# STXBP5L – Syntaxin binding protein 5L, Macaca fascicularis [A0A2K5U0F5]

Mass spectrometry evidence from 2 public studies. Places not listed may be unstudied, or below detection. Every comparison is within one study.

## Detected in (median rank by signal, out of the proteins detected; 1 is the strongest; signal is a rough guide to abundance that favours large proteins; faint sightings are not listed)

  cerebral cortex | #1400 of 5300 (1 study)
  spinal cord | #2200 of 5200 (1 study)

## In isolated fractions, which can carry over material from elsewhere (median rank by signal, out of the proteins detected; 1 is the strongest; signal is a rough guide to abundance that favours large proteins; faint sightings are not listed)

  cerebral cortex, synaptosomes | #1300 of 7900 (1 study)